## Oryza sativa Elongation factor 1-gamma 1 (Os02g0220600)

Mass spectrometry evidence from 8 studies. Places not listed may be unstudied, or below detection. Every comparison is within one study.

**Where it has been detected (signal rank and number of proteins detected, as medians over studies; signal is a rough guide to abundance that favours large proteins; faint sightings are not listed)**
seed: #200 of 6000 (1 study)
leaf: #460 of 7500 (5 studies, 180 to 2100)
seedling: #690 of 4200 (1 study)
shoot (Oryza sativa with Rhizoctonia solani): #790 of 4300 (1 study)
shoot: #870 of 4300 (1 study)
cultured cells: #1000 of 1900 (1 study)

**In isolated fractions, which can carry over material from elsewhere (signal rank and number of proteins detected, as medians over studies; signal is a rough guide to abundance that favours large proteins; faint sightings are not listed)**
shoot, extracellular vesicles: #990 of 3900 (1 study)

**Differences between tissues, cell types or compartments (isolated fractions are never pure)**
seed vs leaf — Oryza sativa — 1.7× higher (n=3)